## Gallus gallus NDUFAF5 (Methyltransf_11 domain-containing protein) [E1C306]

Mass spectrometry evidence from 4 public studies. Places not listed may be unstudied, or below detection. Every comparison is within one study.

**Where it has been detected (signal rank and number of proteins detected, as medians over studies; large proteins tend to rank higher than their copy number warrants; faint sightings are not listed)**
liver; #2400 of 5300 (1 study)
DT40 cells; #3800 of 6100 (1 study)

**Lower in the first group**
chondrogenic micromass cultures from chicken embryonic limb bud chondroprogenitor cells | day 6 vs day 1 of chondrogenic culture | quantified only in Day 1 (n=3)

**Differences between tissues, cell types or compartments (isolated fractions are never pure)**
Gallus gallus embryo cells | migrasomes (trypsin) vs cell body | 1.7x higher (n=2)